**Effect of streptomycin on anionic metabolites in mouse lower small intestine contents**

C57BL/6 mice were given streptomycin or left untreated, and contents of the lower small intestine were collected. Streptomycin is an aminoglycoside antibiotic that depletes much of the gut microbiota and is commonly used to open the gut to Salmonella. The comparison shows how metabolites in the small intestinal lumen respond to loss of resident bacteria.

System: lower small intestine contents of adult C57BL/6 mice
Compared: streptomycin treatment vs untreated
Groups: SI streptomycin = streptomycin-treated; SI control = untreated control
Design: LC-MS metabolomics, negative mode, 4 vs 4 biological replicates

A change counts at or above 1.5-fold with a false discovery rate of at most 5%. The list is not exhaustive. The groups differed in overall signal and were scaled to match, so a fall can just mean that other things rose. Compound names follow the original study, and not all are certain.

Of 51 compounds tested, 7 were higher and 9 lower in “SI streptomycin” than in “SI control”.

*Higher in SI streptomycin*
Glucuronic acid: 3.4x; Nonanoic acid: 2.9x; Shikimic acid: 2.9x; Quinic acid: 2.9x; 4-Methyl-2-oxopentanoic acid: 2.7x; Lauric acid: 2.4x; Azelaic acid: 2.4x.

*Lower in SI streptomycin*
Succinic acid: 41x; Citric acid: 8.6x; Uric acid: 5.6x; Indoxyl sulfate: 5.1x; 2-Hydroxyglutaric acid: 5.1x; Malic acid: 4.2x; N-Acetylaspartic acid: 4.1x; N-Acetylmethionine: 2.8x; N-Acetylleucine: 1.9x.

Plant-derived acids from the diet, such as quinic, shikimic and glucuronic acid, rise after streptomycin, fitting reduced bacterial consumption. Succinic acid, a major bacterial fermentation product, falls about 40-fold, alongside citric and malic acid. Indoxyl sulfate, which the host makes from bacterially produced indole, also drops.